Title: EPDR1 – Ependymin related 1 in Chlorocebus sabaeus

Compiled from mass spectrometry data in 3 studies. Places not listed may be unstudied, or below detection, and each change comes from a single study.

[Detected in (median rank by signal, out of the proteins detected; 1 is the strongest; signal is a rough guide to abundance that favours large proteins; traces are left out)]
- Vero E6 cells (Chlorocebus sabaeus with Severe acute respiratory syndrome coronavirus 2): rank 1800 of 5300 (2 studies, 1100 to 2600)
- COS-7 cells: rank 2300 of 7900 (1 study)
- Vero E6 cells: rank 2100 of 6100 (1 study)